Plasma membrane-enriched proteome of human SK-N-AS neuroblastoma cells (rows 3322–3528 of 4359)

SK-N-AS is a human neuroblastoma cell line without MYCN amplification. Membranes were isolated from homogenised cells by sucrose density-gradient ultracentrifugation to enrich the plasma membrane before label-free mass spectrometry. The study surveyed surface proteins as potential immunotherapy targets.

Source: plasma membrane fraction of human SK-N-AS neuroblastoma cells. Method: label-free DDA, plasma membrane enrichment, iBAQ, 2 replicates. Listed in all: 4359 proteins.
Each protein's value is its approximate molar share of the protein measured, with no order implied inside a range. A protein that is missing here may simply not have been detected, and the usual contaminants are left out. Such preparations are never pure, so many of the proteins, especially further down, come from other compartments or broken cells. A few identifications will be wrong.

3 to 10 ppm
ATP-binding cassette sub-family C member 10 (ABCC10) — known location: cell membrane and basolateral cell membrane
ATP-binding cassette sub-family D member 1 (ABCD1) — known location: peroxisome and mitochondrion
Ankyrin repeat- and BTB/POZ domain-containing protein 3 (ABTB3) — known location: membrane
Adhesion G protein-coupled receptor L1 (ADGRL1) — known location: cell membrane and cell projection
Arf-GAP with GTPase, ANK repeat and PH domain-containing protein 3 (AGAP3) — known location: cytoplasm
Arf-GAP domain and FG repeat-containing protein 1 (AGFG1) — known location: nucleus and cytoplasmic vesicle
Adenylate kinase 4, mitochondrial (AK4) — known location: mitochondrion
A-kinase anchor protein 5 (AKAP5) — known location: postsynaptic recycling endosome membrane and cell projection
Proline-rich AKT1 substrate 1 (AKT1S1) — known location: cytoplasm and cytosol
AP-5 complex subunit beta-1 (AP5B1)
LisH domain-containing protein ARMC9 (ARMC9) — known location: cytoplasm and cytoskeleton
Phospholipid-transporting ATPase ID (ATP8B2) — known location: cell membrane and endoplasmic reticulum
Attractin (ATRN) — known location: cell membrane and secreted
Bromodomain adjacent to zinc finger domain protein 1A (BAZ1A) — known location: nucleus
Bone morphogenetic protein receptor type-2 (BMPR2) — known location: cell membrane
BLOC-1-related complex subunit 7 (BORCS7) — known location: lysosome
Uncharacterized protein C1orf21 (C1orf21)
Chromobox protein homolog 5 (CBX5) — known location: nucleus and chromosome
Cerebral cavernous malformations 2 protein (CCM2) — known location: cytoplasm
G2/mitotic-specific cyclin-B1 (CCNB1) — known location: cytoplasm and nucleus
Cell division cycle protein 27 homolog (CDC27) — known location: nucleus and cytoplasm
Cyclin-dependent kinase 2 (CDK2) — known location: cytoplasm and cytoskeleton
Calcium homeostasis endoplasmic reticulum protein (CHERP) — known location: cytoplasm and perinuclear region
Charged multivesicular body protein 7 (CHMP7) — known location: cytoplasm and nucleus
Inhibitor of nuclear factor kappa-B kinase subunit alpha (CHUK) — known location: cytoplasm and nucleus
Protein CIP2A (CIP2A) — known location: cytoplasm and chromosome
Cytoskeleton-associated protein 2 (CKAP2) — known location: cytoplasm and cytoskeleton
CLIP-associating protein 1 (CLASP1) — known location: cytoplasm and cytoskeleton
ATP-dependent clpX-like chaperone, mitochondrial (CLPX) — known location: mitochondrion
Protein canopy homolog 4 (CNPY4) — known location: secreted
CB1 cannabinoid receptor-interacting protein 1 (CNRIP1)
Conserved oligomeric Golgi complex subunit 1 (COG1) — known location: Golgi
Conserved oligomeric Golgi complex subunit 5 (COG5) — known location: cytoplasm and cytosol
Collagen alpha-1(II) chain (COL2A1) — known location: secreted and extracellular space
COP9 signalosome complex subunit 4 (COPS4) — known location: cytoplasm and nucleus
Cleavage and polyadenylation specificity factor subunit 3 (CPSF3) — known location: nucleus
Cold shock domain-containing protein E1 (CSDE1) — known location: cytoplasm and stress granule
Chondroitin sulfate N-acetylgalactosaminyltransferase 2 (CSGALNACT2) — known location: Golgi
Tyrosine-protein kinase CSK (CSK) — known location: cytoplasm and cell membrane
C-terminal-binding protein 1 (CTBP1) — known location: cytoplasm and nucleus
Pre-mRNA-splicing factor CWC22 homolog (CWC22) — known location: nucleus
Disabled homolog 2-interacting protein (DAB2IP) — known location: cytoplasm and cell membrane
Probable ATP-dependent RNA helicase DDX23 (DDX23) — known location: nucleus and chromosome
Probable ATP-dependent RNA helicase DDX27 (DDX27) — known location: nucleus and nucleolus
Probable ATP-dependent RNA helicase DDX28 (DDX28) — known location: nucleus and mitochondrion
ATP-dependent DNA helicase DDX31 (DDX31) — known location: nucleus and nucleolus
Probable ATP-dependent RNA helicase DDX46 (DDX46) — known location: nucleus and cajal body
DENN domain-containing protein 11 (DENND11)
DnaJ homolog subfamily C member 8 (DNAJC8) — known location: nucleus
Aspartyl aminopeptidase (DNPEP) — known location: cytoplasm
Dedicator of cytokinesis protein 11 (DOCK11)
Dolichol kinase (DOLK) — known location: endoplasmic reticulum
Probable C-mannosyltransferase DPY19L4 (DPY19L4) — known location: membrane
Developmentally-regulated GTP-binding protein 1 (DRG1) — known location: nucleus and cytoplasm
Dual specificity protein phosphatase 12 (DUSP12) — known location: nucleus and cytoplasm
Translation initiation factor eIF2B subunit gamma (EIF2B3) — known location: cytoplasm and cytosol
GTPase Era, mitochondrial (ERAL1) — known location: mitochondrion
DNA excision repair protein ERCC-1 (ERCC1) — known location: nucleus and cytoplasm
Exocyst complex component 1 (EXOC1) — known location: midbody and midbody ring
Constitutive coactivator of PPAR-gamma-like protein 1 (FAM120A) — known location: cytoplasm and cell membrane
F-box/LRR-repeat protein 4 (FBXL4) — known location: cytoplasm and nucleus
F-box/WD repeat-containing protein 11 (FBXW11) — known location: cytoplasm and nucleus
Alpha-ketoglutarate-dependent dioxygenase FTO (FTO) — known location: nucleus and cytoplasm
RNA-binding protein FXR2 (FXR2) — known location: cytoplasm and cytoplasmic ribonucleoprotein granule
Glutamate--cysteine ligase regulatory subunit (GCLM)
Glycine cleavage system H protein, mitochondrial (GCSH) — known location: mitochondrion
Gem-associated protein 4 (GEMIN4) — known location: cytoplasm and nucleus
Beta-galactosidase-1-like protein 2 (GLB1L2) — known location: secreted
Guanine nucleotide-binding protein-like 3-like protein (GNL3L) — known location: nucleus and nucleolus
GrpE protein homolog 2, mitochondrial (GRPEL2) — known location: mitochondrion
Eukaryotic peptide chain release factor GTP-binding subunit ERF3B (GSPT2) — known location: cytoplasm
Transcription initiation factor IIE subunit beta (GTF2E2) — known location: nucleus
HAUS augmin-like complex subunit 6 (HAUS6) — known location: cytoplasm and cytoskeleton
Host cell factor 1 (HCFC1) — known location: cytoplasm and nucleus
Vigilin (HDLBP) — known location: cytoplasm and nucleus
Porphobilinogen deaminase (HMBS) — known location: cytoplasm and cytosol
3-hydroxy-3-methylglutaryl-coenzyme A reductase (HMGCR) — known location: endoplasmic reticulum and peroxisome
Heterogeneous nuclear ribonucleoprotein H2 (HNRNPH2) — known location: nucleus and nucleoplasm
Heterogeneous nuclear ribonucleoprotein U-like protein 1 (HNRNPUL1) — known location: nucleus
Heparanase (HPSE) — known location: lysosome and secreted
Heparan-sulfate 6-O-sulfotransferase 2 (HS6ST2) — known location: membrane
17S U2 SnRNP complex component HTATSF1 (HTATSF1) — known location: nucleus and chromosome
E3 ubiquitin-protein ligase HUWE1 (HUWE1) — known location: cytoplasm and nucleus
Intraflagellar transport protein 25 homolog (IFT25) — known location: cell projection and cilium
U3 small nucleolar ribonucleoprotein protein IMP4 (IMP4) — known location: nucleus and nucleolus
Integrator complex subunit 15 (INTS15) — known location: nucleus and chromosome
Interferon regulatory factor 2-binding protein 2 (IRF2BP2) — known location: cytoplasm and nucleus
Pre-mRNA-splicing factor ISY1 homolog (ISY1) — known location: nucleus
E3 ubiquitin-protein ligase Itchy homolog (ITCH) — known location: cell membrane and cytoplasm
Integrin beta-8 (ITGB8) — known location: cell membrane
Inositol 1,4,5-trisphosphate-gated calcium channel ITPR2 (ITPR2) — known location: endoplasmic reticulum and cytoplasmic vesicle
Isovaleryl-CoA dehydrogenase, mitochondrial (IVD) — known location: mitochondrion
Kinesin-like protein KIF11 (KIF11) — known location: cytoplasm and cytoskeleton
Kinesin-like protein KIF2A (KIF2A) — known location: cytoplasm and cytoskeleton
La-related protein 7 (LARP7) — known location: nucleus and nucleoplasm
RNA polymerase-associated protein LEO1 (LEO1) — known location: nucleus
Galectin-related protein (LGALSL)
Leucine-rich repeat-containing protein 40 (LRRC40)
Leucine-rich repeat-containing protein 41 (LRRC41)
Leukotriene A-4 hydrolase (LTA4H) — known location: cytoplasm
E3 ubiquitin-protein transferase MAEA (MAEA) — known location: cytoplasm and nucleus
Ensconsin (MAP7) — known location: cytoplasm and perinuclear region
Midasin (MDN1) — known location: nucleus and nucleolus
Methionine aminopeptidase 2 (METAP2) — known location: cytoplasm
Mitochondrial genome maintenance exonuclease 1 (MGME1) — known location: mitochondrion
DNA mismatch repair protein Mlh1 (MLH1) — known location: nucleus and chromosome
Helicase MOV-10 (MOV10) — known location: cytoplasm and p-body
Small ribosomal subunit protein uS5m (MRPS5) — known location: mitochondrion
Serine/threonine-protein kinase mTOR (MTOR) — known location: lysosome and endoplasmic reticulum
Microtubule-associated tumor suppressor 1 (MTUS1) — known location: mitochondrion and Golgi
Myosin-14 (MYH14)
Next to BRCA1 gene 1 protein (NBR1) — known location: cytoplasm and cytoplasmic vesicle
Condensin complex subunit 3 (NCAPG) — known location: nucleus and cytoplasm
E3 ubiquitin-protein ligase NEDD4-like (NEDD4L) — known location: cytoplasm and Golgi
NHL repeat-containing protein 3 (NHLRC3) — known location: secreted
Nidogen-1 (NID1) — known location: secreted and extracellular space
NLR family member X1 (NLRX1) — known location: mitochondrion
Nucleolar protein 14 (NOP14) — known location: nucleus and nucleolus
Nuclear pore complex protein Nup160 (NUP160) — known location: nucleus and nuclear pore complex
Nuclear pore complex protein Nup214 (NUP214) — known location: nucleus and nuclear pore complex
Dehydrodolichyl diphosphate synthase complex subunit NUS1 (NUS1) — known location: endoplasmic reticulum
Ornithine aminotransferase, mitochondrial (OAT) — known location: mitochondrion
Oxysterol-binding protein 1 (OSBP) — known location: cytoplasm and cytosol
Deubiquitinase OTUD6B (OTUD6B)
Serine/threonine-protein kinase OSR1 (OXSR1) — known location: cytoplasm
Phosphoprotein associated with glycosphingolipid-enriched microdomains 1 (PAG1) — known location: cell membrane
Partitioning defective 3 homolog (PARD3) — known location: cytoplasm and endomembrane system
Protein mono-ADP-ribosyltransferase PARP16 (PARP16) — known location: endoplasmic reticulum
Protein PBDC1 (PBDC1)
Protocadherin gamma-B7 (PCDHGB7) — known location: cell membrane
PCI domain-containing protein 2 (PCID2) — known location: cytoplasm and nucleus
High affinity cAMP-specific and IBMX-insensitive 3',5'-cyclic phosphodiesterase 8A (PDE8A)
Pescadillo homolog (PES1) — known location: nucleus and nucleolus
Peroxisomal ATPase PEX6 (PEX6) — known location: cytoplasm and cytosol
14 kDa phosphohistidine phosphatase (PHPT1) — known location: cytoplasm
Phosphatidylinositol N-acetylglucosaminyltransferase subunit Q (PIGQ) — known location: membrane
Phosphoinositide 3-kinase regulatory subunit 4 (PIK3R4) — known location: late endosome and cytoplasmic vesicle
Pirin (PIR) — known location: nucleus and cytoplasm
Phospholipase A-2-activating protein (PLAA) — known location: nucleus and cytoplasm
Serine/threonine-protein kinase PLK1 (PLK1) — known location: nucleus and chromosome
RNA-binding protein PNO1 (PNO1) — known location: nucleus and nucleolus
Pyridoxine-5'-phosphate oxidase (PNPO)
Polymerase delta-interacting protein 3 (POLDIP3) — known location: nucleus and cytoplasm
DNA-directed RNA polymerase I subunit RPA2 (POLR1B) — known location: nucleus and nucleolus
Ribonucleases P/MRP protein subunit POP1 (POP1) — known location: nucleus and nucleolus
Serine/threonine-protein phosphatase 2A 56 kDa regulatory subunit gamma isoform (PPP2R5C) — known location: nucleus and chromosome
Mitochondrial ribonuclease P catalytic subunit (PRORP) — known location: mitochondrion
PC4 and SFRS1-interacting protein (PSIP1) — known location: nucleus
Proteasome assembly chaperone 3 (PSMG3)
Serine/threonine-protein phosphatase 2A activator (PTPA) — known location: cytoplasm and nucleus
Pseudouridylate synthase 1 homolog (PUS1) — known location: mitochondrion and nucleus
Glycogen phosphorylase, liver form (PYGL) — known location: cytoplasm and cytosol
Rac GTPase-activating protein 1 (RACGAP1) — known location: nucleus and cytoplasm
RAF proto-oncogene serine/threonine-protein kinase (RAF1) — known location: cytoplasm and cell membrane
E3 SUMO-protein ligase RanBP2 (RANBP2) — known location: nucleus and nuclear pore complex
RCC1-like G exchanging factor-like protein (RCC1L) — known location: mitochondrion
Transcription factor p65 (RELA) — known location: nucleus and cytoplasm
Chaperone Ric-8A (RIC8A) — known location: cytoplasm and cell cortex
RAB7A-interacting MON1-CCZ1 complex subunit 1 (RIMOC1) — known location: cytoplasm and cytosol
E3 ubiquitin-protein ligase RING1 (RING1) — known location: nucleus
RAD50-interacting protein 1 (RINT1) — known location: cytoplasm and endoplasmic reticulum
Ribonucleoside-diphosphate reductase large subunit (RRM1) — known location: cytoplasm
NAD(+) hydrolase SARM1 (SARM1) — known location: cytoplasm and cell projection
Scavenger receptor class F member 2 (SCARF2) — known location: membrane
Sodium channel protein type 2 subunit alpha (SCN2A) — known location: cell membrane
Secernin-1 (SCRN1) — known location: cytoplasm
Nucleoporin SEH1 (SEH1L) — known location: chromosome and centromere
Neuronal-specific septin-3 (SEPTIN3) — known location: cytoplasm and cytoskeleton
Splicing factor 3A subunit 2 (SF3A2) — known location: nucleus
Nucleotide sugar transporter SLC35D2 (SLC35D2) — known location: Golgi
Sarcolemmal membrane-associated protein (SLMAP) — known location: cell membrane and sarcolemma
SWI/SNF complex subunit SMARCC1 (SMARCC1) — known location: nucleus and cytoplasm
Structural maintenance of chromosomes protein 3 (SMC3) — known location: nucleus and chromosome
Nonsense-mediated mRNA decay factor SMG9 (SMG9)
Sorting nexin-19 (SNX19) — known location: early endosome membrane and cytoplasmic vesicle membrane
Sorting nexin-2 (SNX2) — known location: early endosome membrane and cell projection
Sorting nexin-25 (SNX25) — known location: endosome membrane
Sorting nexin-6 (SNX6) — known location: early endosome and early endosome membrane
Spastin (SPAST) — known location: membrane and endoplasmic reticulum
SRSF protein kinase 1 (SRPK1) — known location: cytoplasm and nucleus
Type 2 lactosamine alpha-2,3-sialyltransferase (ST3GAL6) — known location: Golgi
AMSH-like protease (STAMBPL1)
Serine/threonine-protein kinase 10 (STK10) — known location: cell membrane
STE20/SPS1-related proline-alanine-rich protein kinase (STK39) — known location: cytoplasm and nucleus
Sulfotransferase 1A1 (SULT1A1/SULT1A2/SULT1A4/…) — known location: cytoplasm
Tuftelin-interacting protein 11 (TFIP11) — known location: cytoplasm and nucleus
TGF-beta receptor type-1 (TGFBR1) — known location: cell membrane and cell junction
Protein O-mannosyl-transferase TMTC4 (TMTC4) — known location: membrane and endoplasmic reticulum
Tumor necrosis factor receptor superfamily member 1B (TNFRSF1B) — known location: cell membrane and secreted
Target of EGR1 protein 1 (TOE1) — known location: nucleus and nucleolus
DNA topoisomerase 2-alpha (TOP2A) — known location: cytoplasm and nucleus
Tripartite motif-containing protein 14 (TRIM14) — known location: mitochondrion and cytoplasmic vesicle
Tetratricopeptide repeat protein 17 (TTC17) — known location: cytoplasm and cell membrane
Tubulin beta-4A chain (TUBB4A) — known location: cytoplasm and cytoskeleton
Ubiquitin-conjugating enzyme E2 S (UBE2S)
Protein unc-45 homolog A (UNC45A) — known location: cytoplasm and perinuclear region
VPS35 endosomal protein-sorting factor-like (VPS35L) — known location: membrane and endosome
Vacuolar protein sorting-associated protein 41 homolog (VPS41) — known location: endosome membrane and late endosome membrane
Syndetin (VPS50) — known location: recycling endosome and membrane
Vacuolar protein sorting-associated protein 52 homolog (VPS52) — known location: Golgi and endosome membrane
WD repeat-containing protein 18 (WDR18) — known location: nucleus and nucleolus
WD repeat-containing protein 46 (WDR46) — known location: nucleus and nucleolus
Exportin-T (XPOT) — known location: nucleus and cytoplasm
DNA repair protein XRCC1 (XRCC1) — known location: nucleus and chromosome
YTH domain-containing family protein 2 (YTHDF2) — known location: cytoplasm and cytosol
Zinc finger CCCH domain-containing protein 15 (ZC3H15) — known location: cytoplasm and nucleus
Protein zwilch homolog (ZWILCH) — known location: chromosome and centromere